Title: Microfibrillar-associated protein 1A (Mfap1a), Rattus norvegicus

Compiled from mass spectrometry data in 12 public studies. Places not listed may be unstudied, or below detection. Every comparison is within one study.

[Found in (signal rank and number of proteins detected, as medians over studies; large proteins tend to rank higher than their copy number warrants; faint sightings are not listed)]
INS-1 cells — rank 1300 of 5000 (1 study)
thymus — rank 1700 of 3800 (1 study)
cultured neuronal cells — rank 2300 of 6300 (1 study)
PC12 cells — rank 2100 of 3600 (1 study)
INS-1E cells — rank 3800 of 10000 (1 study)
heart — rank 3300 of 6700 (1 study)
hippocampus — rank 3700 of 7300 (2 studies)
cortical neurons — rank 3200 of 4700 (1 study)

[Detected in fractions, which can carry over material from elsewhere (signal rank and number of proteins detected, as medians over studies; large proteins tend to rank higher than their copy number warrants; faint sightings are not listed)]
forebrain, nucleus — rank 180 of 850 (1 study)
INS-1E cells, nucleus — rank 1200 of 9300 (1 study)

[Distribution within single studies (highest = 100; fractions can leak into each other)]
fractions of INS-1E cells: nucleus 100, membranes 17, whole 15

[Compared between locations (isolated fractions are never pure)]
nucleus vs total lysate [Rattus norvegicus INS-1E cells]: 6.3x higher (n=3)

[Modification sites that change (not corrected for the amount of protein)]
S116 and/or S118 phosphorylation (D4ACM9): hyperosmotic stress vs untreated [differentiated rat L6 myotubes]: 2.7x lower (n=3)
S53 phosphorylation (D4ACM9): myocardial hypertrophy and fibrosis model vs control [rat cardiac cells in an in vitro model of myocardial hypertrophy and fibrosis]: 2x higher (n=3)